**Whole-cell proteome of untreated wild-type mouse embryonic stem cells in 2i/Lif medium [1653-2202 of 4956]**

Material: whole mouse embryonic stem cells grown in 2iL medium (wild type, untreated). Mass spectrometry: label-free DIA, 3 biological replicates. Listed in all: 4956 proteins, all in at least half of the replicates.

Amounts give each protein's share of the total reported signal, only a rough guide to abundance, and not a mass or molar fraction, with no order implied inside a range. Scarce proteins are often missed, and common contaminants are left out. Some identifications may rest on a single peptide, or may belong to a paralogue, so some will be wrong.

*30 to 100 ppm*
Aaas
Aacs
Abi1
Acaca
Acad11
Acadvl
Acat2
Acsl1
Acy1
Add1
Add3
Adnp
Afg2a
Afg3l2
Agk
Akr7a2
Aldh7a1
Alg2
Alkbh5
Ampd2
Anapc7
Ankhd1
Anxa1
Anxa4
Apool
Appl1
Aqr
Arhgef1
Arhgef7
Arih1
Arl2bp
Armc10
Armc6
Arpc1a
Arpc2
Asl
Aspa
Atad1
Atg13
Atg14
Atg2a
Atp13a1
Atp5if1
Atrx
Babam2
Baz2a
Bcap31
Bccip
Bcl7c
Bhmt2
Birc6
Blmh
Bms1
Brix1
Btaf1
Bud31
C130073F10Rik
Cab39
Cactin
Capg
Capn1
Carm1
Cbx1
Cbx5
Ccar2
Ccdc22
Ccdc6
Cd2bp2
Cdc123
Cdc16
Cdc27
Cdca2
Cdh1
Cdipt
Cdk4
Cebpz
Celf1
Cenpu
Cenpv
Champ1
Chek1
Chmp4c
Cip2a
Ckap4
Clasp1
Clic4
Clpx
Clta
Cmss1
Copz1
Cpne1
Cpsf2
Cpsf4
Crk
Crnkl1
Crtap
Cryzl1
Csnk1d
Csnk1e
Csnk2a1
Csrp1
Cstf2
Cstf3
Ctr9
Ctsc
Ctsz
Cul3
Cwc15
Cyth2
Dcaf13
Dctd
Dctn3
Ddah1
Ddi2
Ddx50
Ddx51
Des
Dhfr
Dhrs1
Dhx29
Dhx8
Dimt1
Dnajc17
Dock6
Dpm3
Dppa4
Dst
Dvl2
Dynlrb1
Ecd
Ehd4
Eif1ad
Eif1ax
Eif2ak1
Eif2b1
Elp4
Emc1
Emc2
Emc6
Eml2
Eml4
Endog
Engase
Epb41l2
Ephx2
Ercc3
Erich1
Erlin2
Ero1a
Erp44
Esyt2
Ewsr1
Exoc7
Exosc10
Exosc4
Exosc5
Fam114a2
Fam117b
Fam98a
Fam98b
Fbp2
Fbxo6
Fermt2
Fignl1
Fkbp11
Fmr1
Fpgs
Fto
Gab1
Gapvd1
Gatad2b
Gclm
Get4
Gfus
Gins4
Git1
Glrx
Gnl2
Gosr2
Gpd1l
Grtp1
Gtf2e1
Gtf2f1
Gtf2i
Gtf3c4
Gtpbp1
Gys1
H1f10
Haus5
Hdac6
Hectd1
Hmmr
Hmox1
Hnrnpdl
Hpf1
Hsd17b11
Hsd17b8
Idh3b
Igf2r
Ilk
Imp4
Ints1
Ints3
Ints5
Isoc2a
Isyna1
Itga5
Itgav
Itpa
Jam2
Kansl1
Kansl3
Kbtbd8
Kdm1a
Kdm2b
Kif15
Kif20b
Kif2a
Kntc1
Krr1
Krt8
Ktn1
Kyat3
Lamp2
Larp4b
Lig3
Lnpep
Lpcat1
Lrrc57
Lsm14a
Lss
Ltn1
Luc7l2
Luc7l3
Lyz1
Macroh2a1
Map2k4
Map2k6
Map4k4
Mapk4
Marcksl1
Mark2
Mavs
Mbd3
Mbtd1
Mcm3ap
Me2
Meaf6
Med1
Med16
Med20
Mesd
Metap2
Mettl16
Mfn1
Mga
Minpp1
Mmut
Mnat1
Mob1a
Morf4l2
Mphosph10
Mpst
Mre11
Mrpl11
Mrpl15
Mrpl2
Mrpl34
Mrpl45
Mrpl58
Mrps15
Mrps26
Mrps27
Mta3
Mtch1
Mtcl1
Myof
Nadk2
Nanog
Nans
Ncbp3
Ncoa3
Ndc1
Ndufa10
Ndufb4
Ndufb5
Ndufs7
Ndufs8
Nedd4l
Nefl
Nelfa
Nemf
Nfatc2ip
Nhsl3
Nifk
Noc3l
Nop14
Nop16
Npl
Nsd1
Nt5c2
Nudt16l1
Nup58
Nup62
Nxf1
Oga
Ooep
Orc3
Osbpl1a
Osbpl9
Otud6b
Oxa1l
Pacsin2
Pafah1b1
Parg
Parl
Pc
Pcid2
Pcnt
Pcyt1a
Pdcd4
Pdcd5
Pdcl
Pdia5
Pds5a
Peg10
Pex5
Pfkl
Phax
Phf23
Phf5a
Pias2
Picalm
Pkn2
Pld3
Plekhf1
Plod3
Plrg1
Pml
Pmm1
Pmvk
Pnkp
Pnma6e
Pnn
Pogz
Pold2
Polr1a
Polr2a
Polr2h
Ppan
Ppie
Ppm1b
Ppp2r2d
Ppp3cb
Ppp5c
Praf2
Pramel30
Prc1
Prim1
Prkag3
Prmt3
Prpsap1
Psme3ip1
Psmf1
Psmg1
Pspc1
Psph
Ptcd3
Ptpn2
Purb
Pwwp3a
Pycr3
Q3U6N9 UPF0488 protein C8orf33 homolog
Qrich1
Rab11b
Rab11fip1
Rab21
Rad21
Ranbp17
Ranbp3
Rapgef6
Rbbp6
Rbm27
Rbm28
Rcn1
Relch
Renbp
Rhot1
Rictor
Riok2
Rnaseh2a
Rnaseh2b
Rock1
Rpl10
Rpl34
Rpp25
Rpp30
Rpp38
Rsf1
Rtn3
Rwdd1
Rwdd4
Sap130
Sar1a
Scaf8
Scamp3
Scfd1
Scrib
Sec11a
Sec23a
Sec24a
Seh1l
Sephs1
Septin1
Septin2
Serpinb6
Serpinb9
Setd3
Sf3a3
Sfr1
Sgf29
Sgta
Sh3gl1
Shq1
Sirt1
Ska3
Skic8
Skt
Slain2
Slc1a5
Slc25a13
Slc38a7
Slc4a1ap
Smad3
Smarce1
Smpd4
Smyd5
Snap23
Snap29
Snapin
Snrpb
Snx1
Snx18
Snx27
Snx3
Spryd4
Sqle
Srprb
Srrm1
Ssr4
Stau1
Stk24
Stt3a
Stt3b
Stxbp2
Suclg2
Sugp1
Sun2
Swap70
Taf9
Tarbp2
Tasor
Tbc1d10a
Tbl3
Tbx3
Tdrd12
Tfip11
Thg1l
Tigar
Timeless
Timm23
Timm44
Tjp1
Tkfc
Tle4
Tm9sf2
Tmco1
Tmem11
Tmem131
Tmem160
Tmem167a
Tnpo2
Tnpo3
Tor1aip2
Tpx2
Trappc2l
Trim43a
Trim71
Trmt2a
Trnt1
Tsen34
Tsfm
Tsg101
Tssc4
Tst
Ttc1
Ttc4
Tubgcp3
Txndc17
Uap1l1
Uba3
Uba6
Ube2o
Ube2q1
Ube3a
Ubl5
Ubqln2
Ubr5
Ubxn7
Uck2
Ufl1
Upf2
Uqcrb
Urb1
Usp24
Usp28
Utp6
Vac14
Vasp
Vma22
Wbp11
Wdr44
Wdr45
Wdr74
Wdr76
Wrnip1
Wtap
Wwc2
Wwp2
Xab2
Xpo4
Xpo7
Ybx3
Ylpm1
Yrdc
Zbtb8os
Zc2hc1a
Zc3h15
Zc3h18
Zc3h4
Zc3hc1
Zfp936
Zfp980
Zfr
Zmym1
Znf512
Znf516
Znf622
Zscan10
Zwilch